Macaca mulatta ABHD10 (Palmitoyl-protein thioesterase ABHD10, mitochondrial)

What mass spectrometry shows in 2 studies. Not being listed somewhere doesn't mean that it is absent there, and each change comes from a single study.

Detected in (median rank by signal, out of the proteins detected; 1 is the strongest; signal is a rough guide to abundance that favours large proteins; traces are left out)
aortic arch: rank 260 of 4800 (1 study)
hippocampus: rank 560 of 5800 (1 study)
kidney: rank 630 of 5900 (1 study)
adrenal gland: rank 700 of 7100 (1 study)
supramarginal gyrus: rank 750 of 6200 (1 study)
ovary: rank 660 of 4400 (1 study)
hypothalamus: rank 810 of 6100 (1 study)
frontal pole: rank 920 of 6000 (1 study)
liver: rank 870 of 4900 (1 study)
superior temporal gyrus: rank 980 of 6000 (1 study)
heart: rank 790 of 3300 (1 study)
pituitary gland: rank 1200 of 7200 (1 study)
primary visual cortex: rank 640 of 1200 (1 study)
pancreas: rank 1600 of 5300 (1 study)
entorhinal cortex: rank 790 of 1300 (1 study)
fallopian tube: rank 1800 of 6400 (1 study)
thyroid gland: rank 2200 of 5000 (1 study)
uterus: rank 2200 of 4800 (1 study)
spleen: rank 2500 of 6400 (1 study)
femoral vein: rank 1900 of 3300 (1 study)
stomach: rank 2600 of 6600 (1 study)
cecum: rank 2900 of 6500 (1 study)
carotid artery: rank 2500 of 4500 (1 study)
thymus: rank 3100 of 6800 (1 study)
duodenum: rank 2900 of 5900 (1 study)
lung: rank 3200 of 6200 (1 study)
ileocecum: rank 3300 of 5300 (1 study)